**Bos taurus SIRT5 NAD-dependent protein deacylase sirtuin-5, mitochondrial [Q3ZBQ0]**

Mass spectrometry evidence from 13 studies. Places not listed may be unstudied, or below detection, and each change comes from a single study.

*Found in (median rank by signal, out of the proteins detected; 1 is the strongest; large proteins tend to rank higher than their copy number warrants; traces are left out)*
- 4-6 cell embryo  no. 480 of 1600 (1 study)
- oocytes  no. 410 of 840 (1 study)
- skeletal muscle  no. 510 of 940 (1 study)
- sperm  no. 820 of 2100 (2 studies, 810 to 830)
- arcuate nucleus  no. 1600 of 4300 (1 study)
- kidney  no. 2000 of 5200 (1 study)
- cumulus cells  no. 1400 of 2100 (1 study)
- submandibular gland  no. 1700 of 3100 (1 study)
- granulosa cells  no. 2400 of 4100 (1 study)
- anterior pituitary  no. 2500 of 3800 (1 study)
- testis  no. 2900 of 4400 (1 study)

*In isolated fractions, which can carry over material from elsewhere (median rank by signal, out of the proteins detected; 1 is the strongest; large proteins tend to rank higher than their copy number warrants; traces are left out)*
- heart, mitochondria  no. 430 of 3500 (1 study)